**Xenopus laevis enah.L – ENAH, actin regulator L homeolog**

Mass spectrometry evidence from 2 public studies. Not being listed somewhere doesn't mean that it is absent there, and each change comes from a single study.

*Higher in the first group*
- dexamethasone (72 h) vs not induced [Xenopus laevis A6-MCI kidney epithelial cells (inducible Multicilin)]: 1.9x (n=3)

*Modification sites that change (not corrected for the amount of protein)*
- S396 phosphorylation (Q6GPL0): Gwl depletion vs control antibody, at germinal vesicle breakdown [progesterone-matured Xenopus laevis oocytes injected with HA-TRIM21 mRNA]: 14x lower (n=5)
- S396 phosphorylation (Q6GPL0): Gwl depletion vs control antibody, 4 h after germinal vesicle breakdown [progesterone-matured Xenopus laevis oocytes injected with HA-TRIM21 mRNA]: 17x lower (n=5)
- S401 phosphorylation (Q6GPL0): Gwl depletion vs control antibody, at germinal vesicle breakdown [progesterone-matured Xenopus laevis oocytes injected with HA-TRIM21 mRNA]: 14x lower (n=5)
- S401 phosphorylation (Q6GPL0): Gwl depletion vs control antibody, 4 h after germinal vesicle breakdown [progesterone-matured Xenopus laevis oocytes injected with HA-TRIM21 mRNA]: 16x lower (n=5)